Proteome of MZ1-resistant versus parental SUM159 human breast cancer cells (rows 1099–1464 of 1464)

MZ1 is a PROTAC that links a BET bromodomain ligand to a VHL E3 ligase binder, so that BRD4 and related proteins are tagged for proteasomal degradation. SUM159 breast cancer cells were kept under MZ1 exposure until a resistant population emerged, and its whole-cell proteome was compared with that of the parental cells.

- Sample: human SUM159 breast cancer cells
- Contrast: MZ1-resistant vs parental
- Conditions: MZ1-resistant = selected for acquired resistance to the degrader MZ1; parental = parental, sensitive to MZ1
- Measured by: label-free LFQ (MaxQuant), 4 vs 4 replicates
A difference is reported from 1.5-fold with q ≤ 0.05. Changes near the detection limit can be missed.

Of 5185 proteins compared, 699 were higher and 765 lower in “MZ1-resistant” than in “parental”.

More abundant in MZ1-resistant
HADHB (Trifunctional enzyme subunit beta, mitochondrial): 1.6-fold; GGCT (Gamma-glutamylcyclotransferase): 1.6-fold; SUN1 (SUN domain-containing protein 1): 1.6-fold; USP8 (Ubiquitin carboxyl-terminal hydrolase 8): 1.6-fold; USP14 (Ubiquitin carboxyl-terminal hydrolase 14): 1.6-fold; RNF114 (E3 ubiquitin-protein ligase RNF114): 1.6-fold; DPP7 (Dipeptidyl peptidase 2): 1.6-fold; TWF1 (Twinfilin-1): 1.6-fold; SPR (Sepiapterin reductase): 1.6-fold; AP3D1 (AP-3 complex subunit delta-1): 1.6-fold; CLPTM1 (Putative lipid scramblase CLPTM1): 1.6-fold; C9orf78 (Splicing factor C9orf78): 1.6-fold; TRA2A (Transformer-2 protein homolog alpha): 1.6-fold; ACTR10 (Actin-related protein 10): 1.6-fold; VMA22 (Vacuolar ATPase assembly protein VMA22): 1.6-fold; COX11 (Cytochrome c oxidase assembly protein COX11, mitochondrial): 1.6-fold; VPS51 (Vacuolar protein sorting-associated protein 51 homolog): 1.6-fold; COMMD4 (COMM domain-containing protein 4): 1.6-fold; GOPC (Golgi-associated PDZ and coiled-coil motif-containing protein): 1.6-fold; RPA2 (Replication protein A 32 kDa subunit): 1.6-fold; ATP2B4 (Plasma membrane calcium-transporting ATPase 4): 1.6-fold; RALA (Ras-related protein Ral-A): 1.6-fold; RAMAC (RNA guanine-N7 methyltransferase activating subunit): 1.6-fold; HMGCL (Hydroxymethylglutaryl-CoA lyase, mitochondrial): 1.6-fold; SHCBP1 (SHC SH2 domain-binding protein 1): 1.6-fold; SPOUT1 (28S rRNA (uridine-N(3))-methyltransferase): 1.6-fold; CHM (Rab proteins geranylgeranyltransferase component A 1): 1.6-fold; PGLS (6-phosphogluconolactonase): 1.6-fold; PYGB (Glycogen phosphorylase, brain form): 1.6-fold.
RNASEH2C (Ribonuclease H2 subunit C): 1.6-fold; EIF2B1 (Translation initiation factor eIF2B subunit alpha): 1.6-fold; C1GALT1 (Glycoprotein-N-acetylgalactosamine 3-beta-galactosyltransferase 1): 1.6-fold; ACAA1 (3-ketoacyl-CoA thiolase, peroxisomal): 1.6-fold; ZNF830 (Zinc finger protein 830): 1.6-fold; HM13 (Signal peptide peptidase): 1.6-fold; VPS50 (Syndetin): 1.6-fold; SMCHD1 (Structural maintenance of chromosomes flexible hinge domain-containing protein 1): 1.6-fold; GRHPR (Glyoxylate reductase/hydroxypyruvate reductase): 1.6-fold; CDKN2AIPNL (CDKN2AIP N-terminal-like protein): 1.6-fold; CNP (2',3'-cyclic-nucleotide 3'-phosphodiesterase): 1.6-fold; SUMF2 (Inactive C-alpha-formylglycine-generating enzyme 2): 1.6-fold; ZNF428 (Zinc finger protein 428): 1.6-fold; PEX5 (Peroxisomal targeting signal 1 receptor): 1.6-fold; RAB30 (Ras-related protein Rab-30): 1.6-fold; RAB12 (Ras-related protein Rab-12): 1.6-fold; ABCC4 (ATP-binding cassette sub-family C member 4): 1.6-fold; MPDZ (Multiple PDZ domain protein): 1.6-fold; ATL3 (Atlastin-3): 1.6-fold; ERC1 (ELKS/Rab6-interacting/CAST family member 1): 1.6-fold; PYCR3 (Pyrroline-5-carboxylate reductase 3): 1.6-fold; REXO4 (RNA exonuclease 4): 1.6-fold; RALY (RNA-binding protein Raly): 1.6-fold; PLD3 (5'-3' exonuclease PLD3): 1.6-fold; MAP4K4 (Mitogen-activated protein kinase kinase kinase kinase 4): 1.6-fold; PRAMEF17 (PRAME family member 17): 1.6-fold; SERPINB6 (Serpin B6): 1.6-fold; STX7 (Syntaxin-7): 1.6-fold; EXOG (Nuclease EXOG, mitochondrial): 1.6-fold.
CRLF3 (Cytokine receptor-like factor 3): 1.6-fold; MOCS3 (Adenylyltransferase and sulfurtransferase MOCS3): 1.6-fold; MTSS2 (Protein MTSS 2): 1.6-fold; GLG1 (Golgi apparatus protein 1): 1.6-fold; CYP2S1 (Cytochrome P450 2S1): 1.6-fold; AFDN (Afadin): 1.6-fold; ARHGAP29 (Rho GTPase-activating protein 29): 1.6-fold; RPS27L (Ribosomal protein eS27-like): 1.6-fold; C19orf25 (UPF0449 protein C19orf25): 1.6-fold; ACP2 (Lysosomal acid phosphatase): 1.6-fold; RAC1/RAC3 (Ras-related C3 botulinum toxin substrate 1): 1.6-fold; CNPY2 (Protein canopy homolog 2): 1.6-fold; SPTAN1 (Spectrin alpha chain, non-erythrocytic 1): 1.6-fold; ARIH1 (E3 ubiquitin-protein ligase ARIH1): 1.6-fold; MPRIP (Myosin phosphatase Rho-interacting protein): 1.6-fold; GLUD1/GLUD2 (Glutamate dehydrogenase 1, mitochondrial): 1.6-fold; WDR44 (WD repeat-containing protein 44): 1.6-fold; WASHC2A (WASH complex subunit 2A): 1.6-fold; ACTG1 (Actin, cytoplasmic 2): 1.6-fold; BRD8 (Bromodomain-containing protein 8): 1.6-fold; DLST (Dihydrolipoyllysine-residue succinyltransferase component of 2-oxoglutarate dehydrogenase complex, mitochondrial): 1.6-fold; MARK3 (MAP/microtubule affinity-regulating kinase 3): 1.6-fold; EEA1 (Early endosome antigen 1): 1.6-fold; LMO7 (LIM domain only protein 7): 1.6-fold; EXOC8 (Exocyst complex component 8): 1.6-fold; WASHC3 (WASH complex subunit 3): 1.6-fold; EXT2 (Exostosin-2): 1.6-fold; HEXB (Beta-hexosaminidase subunit beta): 1.6-fold; UPF3B (Regulator of nonsense transcripts 3B): 1.6-fold.
REEP3 (Receptor expression-enhancing protein 3): 1.6-fold; HMMR (Hyaluronan mediated motility receptor): 1.6-fold; PLEC (Plectin): 1.6-fold; PPM1B (Protein phosphatase 1B): 1.6-fold; ATP6V1D (V-type proton ATPase subunit D): 1.6-fold; SCAF4 (SR-related and CTD-associated factor 4): 1.6-fold; NECAP2 (Adaptin ear-binding coat-associated protein 2): 1.6-fold; RTF1 (RNA polymerase-associated protein RTF1 homolog): 1.6-fold; HTRA2 (Serine protease HTRA2, mitochondrial): 1.6-fold; ABHD12 (Lysophosphatidylserine lipase ABHD12): 1.5-fold; CTU2 (Cytoplasmic tRNA 2-thiolation protein 2): 1.5-fold; HDHD2 (Haloacid dehalogenase-like hydrolase domain-containing protein 2): 1.5-fold; VAV2 (Guanine nucleotide exchange factor VAV2): 1.5-fold; DUSP3 (Dual specificity protein phosphatase 3): 1.5-fold; TOLLIP (Toll-interacting protein): 1.5-fold; LGALS3 (Galectin-3): 1.5-fold; NAA30 (N-alpha-acetyltransferase 30): 1.5-fold; CYB5B (Cytochrome b5 type B): 1.5-fold; AP4E1 (AP-4 complex subunit epsilon-1): 1.5-fold; HIBADH (3-hydroxyisobutyrate dehydrogenase, mitochondrial): 1.5-fold; PGAM5 (Serine/threonine-protein phosphatase PGAM5, mitochondrial): 1.5-fold; RAB22A (Ras-related protein Rab-22A): 1.5-fold; CHCHD3 (MICOS complex subunit MIC19): 1.5-fold; ZGPAT (Zinc finger CCCH-type with G patch domain-containing protein): 1.5-fold; CCDC86 (Coiled-coil domain-containing protein 86): 1.5-fold; CRYBG1 (Beta/gamma crystallin domain-containing protein 1): 1.5-fold; KIF21A (Kinesin-like protein KIF21A): 1.5-fold; LPCAT2 (Lysophosphatidylcholine acyltransferase 2): 1.5-fold; PLIN3 (Perilipin-3): 1.5-fold.
TMX3 (Protein disulfide-isomerase TMX3): 1.5-fold; MARK2 (Serine/threonine-protein kinase MARK2): 1.5-fold; RP2 (Protein XRP2): 1.5-fold; TMEM106B (Transmembrane protein 106B): 1.5-fold; STIM1 (Stromal interaction molecule 1): 1.5-fold; CAST (Calpastatin): 1.5-fold; PLS3 (Plastin-3): 1.5-fold; JPT1 (Jupiter microtubule associated homolog 1): 1.5-fold; VPS36 (Vacuolar protein-sorting-associated protein 36): 1.5-fold; CDK5RAP2 (CDK5 regulatory subunit-associated protein 2): 1.5-fold; FARP2 (FERM, ARHGEF and pleckstrin domain-containing protein 2): 1.5-fold; ETFA (Electron transfer flavoprotein subunit alpha, mitochondrial): 1.5-fold; PALS2 (Protein PALS2): 1.5-fold; SMAP (Small acidic protein): 1.5-fold; NPEPPS (Puromycin-sensitive aminopeptidase): 1.5-fold; VPS52 (Vacuolar protein sorting-associated protein 52 homolog): 1.5-fold; BAX (Apoptosis regulator BAX): 1.5-fold; VIM (Vimentin): 1.5-fold; PNPO (Pyridoxine-5'-phosphate oxidase): 1.5-fold; CHURC1 (Protein Churchill): 1.5-fold; TBC1D2 (TBC1 domain family member 2A): 1.5-fold; TM9SF2 (Transmembrane 9 superfamily member 2): 1.5-fold; NCEH1 (Neutral cholesterol ester hydrolase 1): 1.5-fold; TRIM25 (E3 ubiquitin/ISG15 ligase TRIM25): 1.5-fold; NDUFAF3 (NADH dehydrogenase [ubiquinone] 1 alpha subcomplex assembly factor 3): 1.5-fold; CSNK2B (Casein kinase II subunit beta): 1.5-fold; ZFR (Zinc finger RNA-binding protein): 1.5-fold; MEAK7 (MTOR-associated protein MEAK7): 1.5-fold; KLC1 (Kinesin light chain 1): 1.5-fold.
GCA (Grancalcin): 1.5-fold; VCP (Transitional endoplasmic reticulum ATPase): 1.5-fold; PGM2L1 (Glucose 1,6-bisphosphate synthase): 1.5-fold; SPCS1 (Signal peptidase complex subunit 1): 1.5-fold; IGF2R (Cation-independent mannose-6-phosphate receptor): 1.5-fold; SNX1 (Sorting nexin-1): 1.5-fold; LCLAT1 (Lysocardiolipin acyltransferase 1): 1.5-fold; SEC22B (Vesicle-trafficking protein SEC22b): 1.5-fold; PURB (Transcriptional regulator protein Pur-beta): 1.5-fold; ANXA7 (Annexin A7): 1.5-fold; MED15 (Mediator of RNA polymerase II transcription subunit 15): 1.5-fold; MAN1B1 (Endoplasmic reticulum mannosyl-oligosaccharide 1,2-alpha-mannosidase): 1.5-fold; SPAG9 (C-Jun-amino-terminal kinase-interacting protein 4): 1.5-fold.

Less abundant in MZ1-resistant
KEAP1 (Kelch-like ECH-associated protein 1): 1.7-fold; MTG1 (Mitochondrial ribosome-associated GTPase 1): 1.7-fold; PNP (Purine nucleoside phosphorylase): 1.7-fold; MARCHF5 (E3 ubiquitin-protein ligase MARCHF5): 1.7-fold; UCK2 (Uridine-cytidine kinase 2): 1.7-fold; PBXIP1 (Pre-B-cell leukemia transcription factor-interacting protein 1): 1.7-fold; MRPL20 (Large ribosomal subunit protein bL20m): 1.7-fold; PRDX2 (Peroxiredoxin-2): 1.7-fold; CTH (Cystathionine gamma-lyase): 1.7-fold; MRPS34 (Small ribosomal subunit protein mS34): 1.7-fold; DCP1A (mRNA-decapping enzyme 1A): 1.7-fold; MANF (Mesencephalic astrocyte-derived neurotrophic factor): 1.7-fold; GINS3 (DNA replication complex GINS protein PSF3): 1.7-fold; NDUFB10 (NADH dehydrogenase [ubiquinone] 1 beta subcomplex subunit 10): 1.7-fold; DSE (Dermatan-sulfate epimerase): 1.7-fold; TRIO (Triple functional domain protein): 1.7-fold; PLOD3 (Multifunctional procollagen lysine hydroxylase and glycosyltransferase LH3): 1.7-fold; CAB39 (Calcium-binding protein 39): 1.7-fold; ALG8 (Dolichyl pyrophosphate Glc1Man9GlcNAc2 alpha-1,3-glucosyltransferase): 1.7-fold; KCNAB2 (Voltage-gated potassium channel subunit beta-2): 1.7-fold; PRPF38B (Pre-mRNA-splicing factor 38B): 1.7-fold; MTRR (Methionine synthase reductase): 1.7-fold; UTP6 (U3 small nucleolar RNA-associated protein 6 homolog): 1.7-fold; TMA16 (Translation machinery-associated protein 16): 1.7-fold; MTERF3 (Transcription termination factor 3, mitochondrial): 1.6-fold; NRM (Nurim): 1.6-fold; XPO6 (Exportin-6): 1.6-fold; NELFCD (Negative elongation factor C/D): 1.6-fold; PBRM1 (Protein polybromo-1): 1.6-fold; EIF1 (Eukaryotic translation initiation factor 1): 1.6-fold.
MFN1 (Mitofusin-1): 1.6-fold; YTHDC2 (3'-5' RNA helicase YTHDC2): 1.6-fold; HNRNPDL (Heterogeneous nuclear ribonucleoprotein D-like): 1.6-fold; GNAQ (Guanine nucleotide-binding protein G(q) subunit alpha): 1.6-fold; PARP1 (Poly [ADP-ribose] polymerase 1): 1.6-fold; UFM1 (Ubiquitin-fold modifier 1): 1.6-fold; DBI (Acyl-CoA-binding protein): 1.6-fold; RPS7 (Small ribosomal subunit protein eS7): 1.6-fold; XRN1 (5'-3' exoribonuclease 1): 1.6-fold; SAMD1 (Sterile alpha motif domain-containing protein 1): 1.6-fold; UFSP2 (Ufm1-specific protease 2): 1.6-fold; NAA16 (N-alpha-acetyltransferase 16, NatA auxiliary subunit): 1.6-fold; LYPLA1 (Acyl-protein thioesterase 1): 1.6-fold; CNPY3 (Protein canopy homolog 3): 1.6-fold; PHLDB1 (Pleckstrin homology-like domain family B member 1): 1.6-fold; DNM3 (Dynamin-3): 1.6-fold; CYB5A (Cytochrome b5): 1.6-fold; MRPL23 (Large ribosomal subunit protein uL23m): 1.6-fold; TYMS (Thymidylate synthase): 1.6-fold; STIP1 (Stress-induced-phosphoprotein 1): 1.6-fold; KIAA2013 (Uncharacterized protein KIAA2013): 1.6-fold; SMURF1/SMURF2 (E3 ubiquitin-protein ligase SMURF1): 1.6-fold; RFC4 (Replication factor C subunit 4): 1.6-fold; RIOX2 (Ribosomal oxygenase 2): 1.6-fold; ITGB3 (Integrin beta-3): 1.6-fold; PPAT (Amidophosphoribosyltransferase): 1.6-fold; SMG1 (Serine/threonine-protein kinase SMG1): 1.6-fold; CTBP1 (C-terminal-binding protein 1): 1.6-fold; CCDC25 (Coiled-coil domain-containing protein 25): 1.6-fold; TUBB (Tubulin beta chain): 1.6-fold.
CDC42EP4 (Cdc42 effector protein 4): 1.6-fold; MBD3 (Methyl-CpG-binding domain protein 3): 1.6-fold; NUP160 (Nuclear pore complex protein Nup160): 1.6-fold; COG2 (Conserved oligomeric Golgi complex subunit 2): 1.6-fold; SSR4 (Translocon-associated protein subunit delta): 1.6-fold; COL1A1 (Collagen alpha-1(I) chain): 1.6-fold; TACO1 (Translational activator of cytochrome c oxidase 1): 1.6-fold; CDCP1 (CUB domain-containing protein 1): 1.6-fold; GAR1 (H/ACA ribonucleoprotein complex subunit 1): 1.6-fold; DUSP23 (Dual specificity protein phosphatase 23): 1.6-fold; DCUN1D3 (DCN1-like protein 3): 1.6-fold; NDUFS5 (NADH dehydrogenase [ubiquinone] iron-sulfur protein 5): 1.6-fold; XXYLT1 (Xyloside xylosyltransferase 1): 1.6-fold; ANP32B (Acidic leucine-rich nuclear phosphoprotein 32 family member B): 1.6-fold; SLFN11 (Schlafen family member 11): 1.6-fold; GFM1 (Elongation factor G, mitochondrial): 1.6-fold; STK17A (Serine/threonine-protein kinase 17A): 1.6-fold; MICAL2 ([F-actin]-monooxygenase MICAL2): 1.6-fold; EIF2D (Eukaryotic translation initiation factor 2D): 1.6-fold; OASL (2'-5'-oligoadenylate synthase-like protein): 1.6-fold; FDXR (NADPH:adrenodoxin oxidoreductase, mitochondrial): 1.6-fold; RPS13 (Small ribosomal subunit protein uS15): 1.6-fold; RAD21 (Double-strand-break repair protein rad21 homolog): 1.6-fold; CYB5R4 (Cytochrome b5 reductase 4): 1.6-fold; PIK3CA (Phosphatidylinositol 4,5-bisphosphate 3-kinase catalytic subunit alpha isoform): 1.6-fold; MMUT (Methylmalonyl-CoA mutase, mitochondrial): 1.6-fold; SCRN3 (Secernin-3): 1.6-fold; RRP8 (Ribosomal RNA-processing protein 8): 1.6-fold; RUVBL1 (RuvB-like 1): 1.6-fold; SORBS3 (Vinexin): 1.6-fold.
AKAP11 (A-kinase anchor protein 11): 1.6-fold; MCM5 (DNA replication licensing factor MCM5): 1.6-fold; F8A1 (40-kDa huntingtin-associated protein): 1.6-fold; OTUD6B (Deubiquitinase OTUD6B): 1.6-fold; TRMT10C (tRNA methyltransferase 10 homolog C): 1.6-fold; NOLC1 (Nucleolar and coiled-body phosphoprotein 1): 1.6-fold; IMPDH2 (Inosine-5'-monophosphate dehydrogenase 2): 1.6-fold; RUVBL2 (RuvB-like 2): 1.6-fold; PSMB9 (Proteasome subunit beta type-9): 1.6-fold; NLN (Neurolysin, mitochondrial): 1.6-fold; POLD1 (DNA polymerase delta catalytic subunit): 1.6-fold; NAB1 (NGFI-A-binding protein 1): 1.6-fold; C8orf82 (UPF0598 protein C8orf82): 1.6-fold; NDUFA13 (NADH dehydrogenase [ubiquinone] 1 alpha subcomplex subunit 13): 1.6-fold; PTK2 (Focal adhesion kinase 1): 1.6-fold; PYCR1 (Pyrroline-5-carboxylate reductase 1, mitochondrial): 1.6-fold; INTS6 (Integrator complex subunit 6): 1.6-fold; ARFGAP3 (ADP-ribosylation factor GTPase-activating protein 3): 1.6-fold; GMPS (GMP synthase [glutamine-hydrolyzing]): 1.6-fold; TRA2B (Transformer-2 protein homolog beta): 1.6-fold; COX7A2L (Cytochrome c oxidase subunit 7A2-like, mitochondrial): 1.6-fold; GSDME (Gasdermin-E): 1.6-fold; CDC16 (Cell division cycle protein 16 homolog): 1.6-fold; CEP41 (Centrosomal protein of 41 kDa): 1.6-fold; RPRD2 (Regulation of nuclear pre-mRNA domain-containing protein 2): 1.6-fold; SACS (Sacsin): 1.6-fold; GTF2H2/GTF2H2C (General transcription factor IIH subunit 2): 1.6-fold; ZMYM4 (Zinc finger MYM-type protein 4): 1.6-fold; DNAAF5 (Dynein axonemal assembly factor 5): 1.6-fold; FAM114A1 (Protein NOXP20): 1.6-fold.
ATAD2 (ATPase family AAA domain-containing protein 2): 1.6-fold; ZNHIT6 (Box C/D snoRNA protein 1): 1.6-fold; NT5DC1 (5'-nucleotidase domain-containing protein 1): 1.6-fold; POLA1 (DNA polymerase alpha catalytic subunit): 1.6-fold; CPSF1 (Cleavage and polyadenylation specificity factor subunit 1): 1.6-fold; TMEM214 (Transmembrane protein 214): 1.6-fold; COG7 (Conserved oligomeric Golgi complex subunit 7): 1.6-fold; UBE2K (Ubiquitin-conjugating enzyme E2 K): 1.6-fold; MCM6 (DNA replication licensing factor MCM6): 1.6-fold; BAG2 (BAG family molecular chaperone regulator 2): 1.6-fold; MED8 (Mediator of RNA polymerase II transcription subunit 8): 1.6-fold; PCNP (PEST proteolytic signal-containing nuclear protein): 1.6-fold; MAGED2 (Melanoma-associated antigen D2): 1.6-fold; FASTKD5 (FAST kinase domain-containing protein 5, mitochondrial): 1.6-fold; GSR (Glutathione reductase, mitochondrial): 1.6-fold; ACIN1 (Apoptotic chromatin condensation inducer in the nucleus): 1.6-fold; C2orf49 (Ashwin): 1.6-fold; RAVER1 (Ribonucleoprotein PTB-binding 1): 1.6-fold; MAFF (Transcription factor MafF): 1.6-fold; ECSIT (Evolutionarily conserved signaling intermediate in Toll pathway, mitochondrial): 1.6-fold; DYNC1LI1 (Cytoplasmic dynein 1 light intermediate chain 1): 1.6-fold; IDH2 (Isocitrate dehydrogenase [NADP], mitochondrial): 1.6-fold; PNKP (Bifunctional polynucleotide phosphatase/kinase): 1.6-fold; ZMYND8 (MYND-type zinc finger-containing chromatin reader ZMYND8): 1.6-fold; ITPR1 (Inositol 1,4,5-trisphosphate-gated calcium channel ITPR1): 1.6-fold; SRPRA (Signal recognition particle receptor subunit alpha): 1.6-fold; TNFRSF10B (Tumor necrosis factor receptor superfamily member 10B): 1.6-fold; TCERG1 (Transcription elongation regulator 1): 1.6-fold; NCOR2 (Nuclear receptor corepressor 2): 1.6-fold; PRUNE1 (Exopolyphosphatase PRUNE1): 1.5-fold.
APOO (MICOS complex subunit MIC26): 1.5-fold; GRPEL1 (GrpE protein homolog 1, mitochondrial): 1.5-fold; SRCAP (Helicase SRCAP): 1.5-fold; TCP11L1 (T-complex protein 11-like protein 1): 1.5-fold; ILK (Scaffold protein ILK): 1.5-fold; PARVB (Beta-parvin): 1.5-fold; ARL6IP5 (PRA1 family protein 3): 1.5-fold; COPS5 (COP9 signalosome complex subunit 5): 1.5-fold; PKP3 (Plakophilin-3): 1.5-fold; USP28 (Ubiquitin carboxyl-terminal hydrolase 28): 1.5-fold; GMDS (GDP-mannose 4,6 dehydratase): 1.5-fold; MRPS27 (Small ribosomal subunit protein mS27): 1.5-fold; FAM20B (Glycosaminoglycan xylosylkinase): 1.5-fold; NCOR1 (Nuclear receptor corepressor 1): 1.5-fold; ZCCHC8 (Zinc finger CCHC domain-containing protein 8): 1.5-fold; FKBP7 (Peptidyl-prolyl cis-trans isomerase FKBP7): 1.5-fold; XIAP (E3 ubiquitin-protein ligase XIAP): 1.5-fold; TWF2 (Twinfilin-2): 1.5-fold; RPL37A (Large ribosomal subunit protein eL43): 1.5-fold; FDPS (Farnesyl pyrophosphate synthase): 1.5-fold; DNAJC13 (DnaJ homolog subfamily C member 13): 1.5-fold; ACAP2 (Arf-GAP with coiled-coil, ANK repeat and PH domain-containing protein 2): 1.5-fold; NSUN2 (RNA cytosine C(5)-methyltransferase NSUN2): 1.5-fold; DCTD (Deoxycytidylate deaminase): 1.5-fold; ARPC3 (Actin-related protein 2/3 complex subunit 3): 1.5-fold; PDHX (Pyruvate dehydrogenase protein X component, mitochondrial): 1.5-fold; PIR (Pirin): 1.5-fold; RFC1 (Replication factor C subunit 1): 1.5-fold; FABP5 (Fatty acid-binding protein 5): 1.5-fold; SDC1 (Syndecan-1): 1.5-fold.
MLH1 (DNA mismatch repair protein Mlh1): 1.5-fold; H4C1 (Histone H4): 1.5-fold; NHSL3 (NHS-like protein 3): 1.5-fold; SDF4 (45 kDa calcium-binding protein): 1.5-fold; CXorf38 (Uncharacterized protein CXorf38): 1.5-fold; WASHC5 (WASH complex subunit 5): 1.5-fold; LPP (Lipoma-preferred partner): 1.5-fold; TIMMDC1 (Complex I assembly factor TIMMDC1, mitochondrial): 1.5-fold; DPYD (Dihydropyrimidine dehydrogenase [NADP(+)]): 1.5-fold; RFX1 (MHC class II regulatory factor RFX1): 1.5-fold; SACM1L (Phosphatidylinositol-3-phosphatase SAC1): 1.5-fold; EXOSC5 (Exosome complex component RRP46): 1.5-fold; TOE1 (Target of EGR1 protein 1): 1.5-fold; GFPT1 (Glutamine--fructose-6-phosphate aminotransferase [isomerizing] 1): 1.5-fold; PHAX (Phosphorylated adapter RNA export protein): 1.5-fold; PRKCD (Protein kinase C delta type): 1.5-fold; CMPK1 (UMP-CMP kinase): 1.5-fold; NR2C2 (Nuclear receptor subfamily 2 group C member 2): 1.5-fold; MYO1B (Unconventional myosin-Ib): 1.5-fold; NDUFA6 (NADH dehydrogenase [ubiquinone] 1 alpha subcomplex subunit 6): 1.5-fold; ADNP (Activity-dependent neuroprotector homeobox protein): 1.5-fold; CNBP (CCHC-type zinc finger nucleic acid binding protein): 1.5-fold; TOMM70 (Mitochondrial import receptor subunit TOM70): 1.5-fold; COX6C (Cytochrome c oxidase subunit 6C): 1.5-fold; MFSD10 (Major facilitator superfamily domain-containing protein 10): 1.5-fold; DHX15 (ATP-dependent RNA helicase DHX15): 1.5-fold; FRG1 (Protein FRG1): 1.5-fold; PRMT3 (Protein arginine N-methyltransferase 3): 1.5-fold.